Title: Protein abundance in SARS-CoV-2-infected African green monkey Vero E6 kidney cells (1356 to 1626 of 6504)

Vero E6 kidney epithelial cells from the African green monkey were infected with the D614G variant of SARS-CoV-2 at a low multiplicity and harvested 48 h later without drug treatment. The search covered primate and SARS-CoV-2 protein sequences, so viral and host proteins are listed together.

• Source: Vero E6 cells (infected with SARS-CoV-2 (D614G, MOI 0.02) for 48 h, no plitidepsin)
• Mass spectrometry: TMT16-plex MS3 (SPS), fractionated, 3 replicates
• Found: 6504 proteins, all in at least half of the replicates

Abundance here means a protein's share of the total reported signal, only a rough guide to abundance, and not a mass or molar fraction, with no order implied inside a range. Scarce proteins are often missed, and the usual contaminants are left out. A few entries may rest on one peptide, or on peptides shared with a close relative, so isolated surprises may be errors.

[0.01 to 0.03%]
AARSD1; ABCB8 from Pongo abelii; ABCC1 from Macaca fascicularis; ABCC3; ACADS from Pongo abelii; ACBD3; ACSS3; AGO2; AHCTF1; AIP from Chlorocebus sabaeus; ALCAM; ALDH4A1; ALS2; ANAPC1; ANAPC7; ANKRD28; ANP32A; AP1B1; ARFGEF1; ARHGAP35; ARHGEF2; ARHGEF7; ARIH1; ARPC1B; ASNS from Pongo abelii; ATP1B3.
ATP2B1; ATP5ME from Pongo abelii; ATP5PO; ATP6V0A1; ATP6V1H; BPTF; BRD4; CALD1; CAMSAP1; CAPN7; CBX8; CDC27; CDK11B; CDK2; CGN from Papio anubis; CHD8; CISD2; CLASP2; CLTA; CLTB; COPS7A; CSNK2A2; CSTB from Macaca fuscata; CTTNBP2NL; CYB5R3 from Macaca fascicularis; CYRIB.
DBNL; DCAF1; DCXR; DDAH2; DHFR; DHX29; DHX36; DNAJB11; DNTTIP2; DOCK5; DPP9; DUSP3; DYNC1LI2; EBNA1BP2; EED; EFR3A; ELP1; EML1; EPS15L1; ERGIC3; ERO1A; EWSR1; FAM91A1; FAM98B; FAT1; FECH.
FKBP15; FKBP8; FNBP1L; FXR2; GIGYF2; GLYR1; GNA13; GNE; GNL3; GOLGA5; GPD2 from Macaca fascicularis; GPS1; GTF2F2; H1-0; H1-4; HELLS; HERC2; HNRNPLL; HSD17B11 from Macaca fascicularis; HTATIP2; IDH3G from Macaca fascicularis; IKBIP; INTS13; ITGB2; ITSN2; KIF23.
KIF2A; KIF3A; KIFAP3; KNTC1; KRR1; LARP4B; LLGL1; LMAN2; LRRC59; LSS; MAD1L1; MAGOH; MAP2K3; MCEE; MFN2; MOB1B/MOB1A; MORC2; MPDZ; MRI1; MRPL1; MRPL12; MRPL27; MRPL39; MRPS22; MTMR6; MYCBP2.
MYDGF; MYO1D; NAE1; NAMPT; NBAS; NCOR1; NELFB; NFKB2; NIBAN2; NOP53; NPC2; NSUN5; NTPCR; NUP160; NUP43; NUP50; OTUB1; OXCT1; OXSR1; PAK4; PALS1; PAPSS1; PARD3; PARN from Pongo abelii; PARVA; PCCA.
PCCB; PDE12; PDLIM1; PDZD11; PEPD; PFDN2; PGLS; PHC2; PIN1; PIP4K2C; PITRM1; PLEKHA6; PMM2 from Macaca fascicularis; PMPCA from Pongo abelii; POGZ; POLR2D; PPM1A; PPP1CA; PPP4R3A; PPP6C; PRDX4; PRKAA2; PRKAR2B; PRMT5; PRPF31; PSMB4.
PSMD8; PSPC1; PTGFRN; PUM3; PUS1; RAC1; RAE1; RBBP6; RBM15; RBM25; RBM26; RBM27; RELCH; RNPS1; RPL22L1; RPL37A; RRAS2; RRP1; RRP1B; RTN4IP1; S100A13; S100A16; SAFB2; SAMM50; SCAMP1; SCRN1.
SCYL2; SEC23B; SLC12A4; SLC25A1; SLC4A1AP; SLC4A2; SLC8A1; SLMAP; SMARCA1; SNTB1; SNX27; SNX5; SORBS3; SPAG7; SPEN; SPTLC2; SQSTM1; SRFBP1; SRGAP2; STAG2; STAT3; STOM; STXBP2; TAF15; TARDBP; TARS2.
TBC1D1; TBCB; TBL3; TCEA1; THADA from Chlorocebus sabaeus; THOC3; TMED9; TMEM209; TMF1; TMTC3; TNKS1BP1; TNS3; TPM3; TPM4; TPX2; TRIOBP; TWF2; TXNL1; UBAP2L; UBE2I; UTP25; UTP6; VASP; VPS36; VPS4B; VPS53 from Pongo abelii.
WBP11; WDHD1; WDR46; WDR5; WFS1; WIZ; ZCCHC8; ZMPSTE24; ZNF207; ZNF638; ZYX.